Os01g0511300 – Os01g0511300 protein in Oryza sativa

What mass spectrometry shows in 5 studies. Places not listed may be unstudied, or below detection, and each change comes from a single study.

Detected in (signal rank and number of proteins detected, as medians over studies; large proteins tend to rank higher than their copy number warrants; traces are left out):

seed; no. 1700 of 6000 (1 study)
leaf; no. 2200 of 7500 (3 studies, 770 to 3200)
seedling; no. 1800 of 4200 (1 study)

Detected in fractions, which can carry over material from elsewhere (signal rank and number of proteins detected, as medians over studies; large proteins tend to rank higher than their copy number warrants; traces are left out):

etiolated seedling, plasma membrane; no. 420 of 1500 (1 study)

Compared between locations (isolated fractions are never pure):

seed vs leaf — Oryza sativa — 2.2-fold higher (n=3)